# RAP1GAP2 – RAP1 GTPase activating protein 2 in Sus scrofa

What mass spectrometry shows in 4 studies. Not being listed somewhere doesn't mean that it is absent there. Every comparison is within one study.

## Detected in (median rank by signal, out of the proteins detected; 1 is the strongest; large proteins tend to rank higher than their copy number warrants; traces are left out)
  cerebral cortex [no. 830 of 4600 (1 study)]
  caudate nucleus [no. 1200 of 5100 (1 study)]
  pancreas [no. 3400 of 6500 (2 studies)]
  pituitary gland [no. 3500 of 6400 (1 study)]